Title: Succinate--CoA ligase [ADP-forming] subunit beta (sucC) in Proteus mirabilis

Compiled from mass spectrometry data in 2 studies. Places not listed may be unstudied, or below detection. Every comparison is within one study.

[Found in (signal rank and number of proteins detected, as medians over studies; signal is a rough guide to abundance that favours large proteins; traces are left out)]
- biofilm (Proteus mirabilis with Escherichia coli): #23 of 5300 (1 study)
- biofilm (Proteus mirabilis with Escherichia coli with Enterococcus faecalis): #25 of 5700 (1 study)
- biofilm (Proteus mirabilis with Enterococcus faecalis): #35 of 5000 (1 study)
- cultured cells: #330 of 1700 (1 study)